**TG 54:1**

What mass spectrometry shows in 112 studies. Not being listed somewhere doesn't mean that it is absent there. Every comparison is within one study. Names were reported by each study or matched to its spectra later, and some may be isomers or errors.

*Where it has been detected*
- blood plasma (Homo sapiens); 17 studies
- liver (Mus musculus); 9 studies
- blood serum (Homo sapiens); 7 studies
- blood plasma (Mus musculus); 7 studies
- feces (Homo sapiens); 4 studies
- blood plasma (Rattus norvegicus); 4 studies
- subcutaneous adipose tissue (Homo sapiens); 3 studies
- sciatic nerve (Mus musculus); 3 studies
- breast cancer cell lines (Homo sapiens); 2 studies
- kidney cancer cell lines (Homo sapiens); 2 studies
- liver cancer cell lines (Homo sapiens); 2 studies
- prostate cancer cell lines (Homo sapiens); 2 studies
- stomach cancer cell lines (Homo sapiens); 2 studies
- thyroid cancer cells (Homo sapiens); 2 studies
- urinary tract cancer cells (Homo sapiens); 2 studies
- visceral adipose tissue (Homo sapiens); 2 studies
- Huh-7 Lok cells (Homo sapiens); 2 studies
- liver (Homo sapiens); 2 studies
- heart (Mus musculus); 2 studies
- cecal contents (Mus musculus); 2 studies
- peritoneal macrophages (Mus musculus); 2 studies
- bone marrow-derived macrophages (Mus musculus); 2 studies
- retina (Mus musculus); 2 studies
- skeletal muscle (Mus musculus); 2 studies
- cerebral cortex (Mus musculus); 2 studies
- lung airways (Mus musculus); 2 studies
- blood serum (Mus musculus); 2 studies
- liver (Rattus norvegicus); 2 studies
- feces (microbial community with Homo sapiens); 2 studies
- eggs (Aedes albopictus); 1 study
- blood plasma (Bos taurus); 1 study
- uterine flush (Bos taurus); 1 study
- follicular fluid (Bos taurus); 1 study
- duodenum (Canis lupus familiaris); 1 study
- ileum (Canis lupus familiaris); 1 study
- blood plasma (Canis lupus familiaris); 1 study
- skeletal muscle (Danio rerio); 1 study
- head (Drosophila melanogaster); 1 study
- autonomic ganglia cancer cell lines (Homo sapiens); 1 study
- biliary tract cancer cell lines (Homo sapiens); 1 study
- bone cancer cell lines (Homo sapiens); 1 study
- central nervous system cancer cell lines (Homo sapiens); 1 study
- endometrium cancer cell lines (Homo sapiens); 1 study
- haematopoietic and lymphoid cancer cell lines (Homo sapiens); 1 study
- large intestine cancer cell lines (Homo sapiens); 1 study
- lung cancer cell lines (Homo sapiens); 1 study
- esophagus cancer cell lines (Homo sapiens); 1 study
- ovary cancer cell lines (Homo sapiens); 1 study
- pancreas cancer cell lines (Homo sapiens); 1 study
- pleura cancer cell lines (Homo sapiens); 1 study
- salivary gland cancer cell lines (Homo sapiens); 1 study
- skin cancer cell lines (Homo sapiens); 1 study
- soft tissue cancer cell lines (Homo sapiens); 1 study
- upper aerodigestive tract cancer cell lines (Homo sapiens); 1 study
- MDA-MB-468 cells (Homo sapiens); 1 study
- adipocytes (Homo sapiens); 1 study
- urine (Homo sapiens); 1 study
- Huh7 cells (Homo sapiens); 1 study
- GSC 8-11 cells (Homo sapiens); 1 study
- pancreatic cyst fluid (Homo sapiens); 1 study
- skeletal muscle (Homo sapiens); 1 study
- muscle (Homo sapiens); 1 study
- AML cell lines (Homo sapiens); 1 study
- B-cell ALL cell lines (Homo sapiens); 1 study
- B-cell lymphoma cell lines (Homo sapiens); 1 study
- CML cell lines (Homo sapiens); 1 study
- T-cell ALL cell lines (Homo sapiens); 1 study
- T-cell lymphoma cell lines (Homo sapiens); 1 study
- bile duct cancer cell lines (Homo sapiens); 1 study
- chondrosarcoma cell lines (Homo sapiens); 1 study
- colorectal cancer cell lines (Homo sapiens); 1 study
- endometrial cancer cell lines (Homo sapiens); 1 study
- esophageal cancer cell lines (Homo sapiens); 1 study
- giant cell tumor cells (Homo sapiens); 1 study
- glioma cells (Homo sapiens); 1 study
- other leukemia cell lines (Homo sapiens); 1 study
- NSCLC cell lines (Homo sapiens); 1 study
- small cell lung cancer cells (Homo sapiens); 1 study
- Burkitt lymphoma cell lines (Homo sapiens); 1 study
- diffuse large B-cell lymphoma cell lines (Homo sapiens); 1 study
- Hodgkin lymphoma cell lines (Homo sapiens); 1 study
- medulloblastoma cell lines (Homo sapiens); 1 study
- melanoma cell lines (Homo sapiens); 1 study
- mesothelioma cell lines (Homo sapiens); 1 study
- multiple myeloma cells (Homo sapiens); 1 study
- neuroblastoma cell lines (Homo sapiens); 1 study
- osteosarcoma cell lines (Homo sapiens); 1 study
- ovarian cancer cell lines (Homo sapiens); 1 study
- pancreatic cancer cell lines (Homo sapiens); 1 study
- soft tissue sarcoma cells (Homo sapiens); 1 study
- upper aerodigestive cancer cells (Homo sapiens); 1 study
- K562 cells (Homo sapiens); 1 study
- BT-549 cells (Homo sapiens); 1 study
- CD4+ T cells (Homo sapiens); 1 study
- prostate (Homo sapiens); 1 study
- 22Rv1 cells (Homo sapiens); 1 study
- BE(2) cells (Homo sapiens); 1 study
- CHLA-122 cells (Homo sapiens); 1 study
- CHLA-15 cells (Homo sapiens); 1 study
- HCT116 cells (Homo sapiens); 1 study
- brain organoids (Homo sapiens); 1 study
- intestinal lumen (Homo sapiens); 1 study
- stool (Homo sapiens); 1 study
- HEK293T cells (Homo sapiens); 1 study
- thyroid (Homo sapiens); 1 study
- frontal cortex (Homo sapiens); 1 study
- Hep3B cells (Homo sapiens); 1 study
- HT-1080 cells (Homo sapiens); 1 study
- A549 cells (Homo sapiens); 1 study
- juvenile whole animal (Metacarcinus magister); 1 study
- proximal small intestine (Mus musculus); 1 study
- distal small intestine (Mus musculus); 1 study
- dorsal root ganglion (Mus musculus); 1 study
- macrophages (Mus musculus); 1 study
- epididymal adipose tissue (Mus musculus); 1 study
- cecum (Mus musculus); 1 study
- cecum (Mus musculus with Bacteroides thetaiotaomicron); 1 study
- kidney (Mus musculus); 1 study
- blood serum (Mus musculus with Toxoplasma gondii); 1 study
- inguinal adipose tissue (Mus musculus); 1 study
- perigonadal adipose tissue (Mus musculus); 1 study
- heart ventricle (Mus musculus); 1 study
- MC38 tumor (Mus musculus); 1 study
- visceral adipose tissue (Mus musculus); 1 study
- mPDAC1 cells (Mus musculus); 1 study
- pancreatic cancer cells (Mus musculus); 1 study
- feces (Mus musculus); 1 study
- CD4+ T cells (Mus musculus); 1 study
- portal vein plasma (Mus musculus); 1 study
- supraspinatus muscle (Rattus norvegicus); 1 study
- distal colon (Rattus norvegicus); 1 study
- colon (Rattus norvegicus); 1 study
- intestinal neoplasm (Rattus norvegicus); 1 study
- blood serum (Rattus norvegicus); 1 study
- gastrocnemius muscle (Rattus norvegicus); 1 study
- heart (Rattus norvegicus); 1 study
- kidney (Rattus norvegicus); 1 study
- lung (Rattus norvegicus); 1 study
- fruit (Solanum lycopersicum); 1 study

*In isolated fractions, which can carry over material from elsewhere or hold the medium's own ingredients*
- culture medium (Homo sapiens); 1 study
- skeletal muscle, mitochondria (Homo sapiens); 1 study
- frontal cortex, extracellular vesicles (Homo sapiens); 1 study
- kidney cortex, mitochondria (Rattus norvegicus); 1 study
- cultured cells, culture medium (Veillonella parvula); 1 study

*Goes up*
- diabetic (type 1 diabetes) vs non-diabetic, in plasma of 36-week-old non-obese diabetic (NOD) mice: 2.5× (n=30)
- metabolic syndrome (visit 1) vs control, in blood plasma of adult humans: 1.9× (n=10)
- 2 h vs 0 h after a control-fat meal, in blood plasma of healthy adult volunteers: 2.8× (n=20)
- 2 h vs 0 h after a gamma-linolenic acid (borage oil) meal, in blood plasma of healthy adult volunteers: 2.6× (n=22)
- 2 h after GLA-rich borage oil meal vs before the meal, in blood plasma of healthy adults: 2.3× (n=22)
- 2 h vs 0 h after a control fat meal, in blood plasma of healthy adults: 3.1× (n=20)
- 2 h vs 0 h after a gamma-linolenic acid-rich fat meal, in blood plasma of healthy adults: 3.1× (n=22)
- 2 h vs 0 h after control fat meal, in blood plasma of healthy adult humans: 3.3× (n=20)
- 2 h vs 0 h after gamma-linolenic acid fat meal, in blood plasma of healthy adult humans: 2.9× (n=22)
- 2 h after GLA-rich borage oil meal vs before the meal, in blood plasma of healthy adults: 3× (n=22)
- enteral nutrition diet vs omnivore diet, day 5, in blood plasma of healthy adult volunteers: 1.5× (n=9)
- after meal vs before meal, control low-fat diet, in blood plasma of rats fed a low-fat control diet: 2.4× (n=10)
- after meal vs before meal, high-fat diet, in blood plasma of rats fed a high-fat diet: 2.1× (n=10)
- high-fat diet vs low-fat control diet, before meal, in blood plasma of rats fed a high-fat diet vs blood plasma of rats fed a low-fat control diet: 5.8× (n=10)
- high-fat diet vs low-fat control diet, after meal, in blood plasma of rats fed a high-fat diet vs blood plasma of rats fed a low-fat control diet: 4.3× (n=10)
- streptozotocin-induced diabetes (16 weeks) vs non-diabetic vehicle, in blood plasma of adult male FVB/NJ mice: 4× (n=6)
- PTEN and TP53 knockout vs wild type, both 1 month old, in human iPSC-derived brain organoids: 4.1× (n=5)
- PTEN, TP53, CDKN2A and CDKN2B knockout vs wild type, both 1 month old, in human iPSC-derived brain organoids: 3.3× (n=5)
- PTEN and TP53 knockout vs wild type, both 4 months old, in human iPSC-derived brain organoids: 3.7× (n=5)
- PTEN, TP53, CDKN2A and CDKN2B knockout vs wild type, both 4 months old, in human iPSC-derived brain organoids: 3× (n=5)
- high-fat diet vs control diet, at 16 weeks, in dorsal root ganglia of male C57BL/6 mice: 4.2× (n=10)
- high-fat diet vs control diet, at 24 weeks, in dorsal root ganglia of male C57BL/6 mice: 3.7× (n=10)
- outer layer of 3D spheroid vs 2D monolayer, in human HCT 116 colon carcinoma cells: 5.6× (n=4)
- infarct region 3 h after ischemia/reperfusion vs sham control, in left ventricle heart tissue of mice: 4.7× (n=6)
- border region 3 h after ischemia/reperfusion vs sham control, in left ventricle heart tissue of mice: 2.6× (n=6)
- 1000 nM methotrexate (24 h) vs vehicle, in human K562 cells: 1.5× (n=10)
- high-fat diet vs control diet after lactation, control diet from mother and during lactation, in liver of adult male C57BL/6JRcc mice: 14× (n=3)
- prostate cancer vs adjacent benign tissue, in prostate tissue from prostate cancer patients: 2× (n=48)
- db/db diabetic vs db/m control, in sciatic nerve of mice: 2.8× (n=5)
- db/db diabetic vs db/m control, in sciatic nerve of mice: 2.8× (n=10)
- 10 days after rotator cuff tear vs before tear, in left supraspinatus muscle of rats: 4.1× (n=5)
- 60 days after rotator cuff tear vs before tear, in left supraspinatus muscle of rats: 12× (n=5)
- high fat diet vs control diet, in visceral adipose tissue of C57BL/6 mice bearing MC38 tumors: 3.3× (n=5)

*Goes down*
- 6 months vs baseline on the Ornish diet, in plasma of obese postmenopausal breast cancer survivors on the Ornish diet weight-loss program: 1.7× (n=10)
- diet reversal to 10% fat vs continued high-fat diet, at 24 weeks, in blood plasma of male C57BL/6 mice: 1.7× (n=8)
- vegan diet vs omnivore diet, day 5, in blood plasma of healthy adult volunteers: 3× (n=9)
- myriocin vs no myriocin, both on trans-unsaturated high-fat diet, in blood plasma of Ldlr-/- mice fed a high-fat diet enriched in trans unsaturated fatty acids: 1.9× (n=10)
- trans vs cis unsaturated high-fat diet, in blood plasma of Ldlr-/- mice fed a high-fat diet enriched in trans unsaturated fatty acids vs blood plasma of Ldlr-/- mice fed a high-fat diet enriched in cis unsaturated fatty acids: 1.7× (n=10)
- alkylglycerol diet vs standard chow, in dilated cardiomyopathy, in blood plasma of 26-week-old male mice: 2× (n=8)
- fasted vs fed in TgL mice after tamoxifen, in serum of adult mice: 3.9× (n=4)
- eleostearic acid (25 µM, 8 h) vs vehicle, both with ACSL1 siRNA, in human BT-549 breast cancer cells: 1.7× (n=3)
- Th17 conditions vs no added cytokines, wild type, in in vitro differentiated CD4+ T cells from wild-type C57BL/6 mice: 1.7× (n=3)
- fish oil vs no fish oil, both with AOM, in colon of rats: 2.9× (n=3)
- diet reversal to 10% fat vs continued high-fat diet, at 24 weeks, in dorsal root ganglia of male C57BL/6 mice: 3.7× (n=10)
- diet reversal to 10% fat vs continued high-fat diet, both with streptozotocin, at 24 weeks, in dorsal root ganglia of male C57BL/6 mice: 2.2× (n=10)
- exclusive enteral nutrition diet vs omnivore diet, in stool of healthy adult volunteers: 5.6× (n=10)
- specific-pathogen-free microbiota vs germ-free, in feces of adult C57BL/6 mice: 2.2× (n=6)
- dilated cardiomyopathy vs non-transgenic, both on standard chow, in ventricles of 26-week-old female mice: 1.8× (n=8)
- alkylglycerol diet vs standard chow, in non-transgenic mice, in ventricles of 26-week-old female mice: 1.9× (n=11)
- alkylglycerol diet vs standard chow, in dilated cardiomyopathy, in ventricles of 26-week-old male mice: 1.6× (n=8)
- alkylglycerol diet vs standard chow, in non-transgenic mice, in ventricles of 26-week-old male mice: 1.8× (n=7)
- myriocin vs no myriocin, both on trans-fatty-acid high-fat diet, in liver of Ldlr-/- mice: 1.5× (n=10)
- lipid-depleted vs lipid-replete serum, in TIFM, in KrasG12D; Trp53-null mouse pancreatic ductal adenocarcinoma cells (mPDAC1) cultured in TIFM: 1.8× (n=3)

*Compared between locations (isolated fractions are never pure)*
- bone marrow-derived macrophages vs resident peritoneal macrophages, in Mus musculus: 3.2× lower (n=6)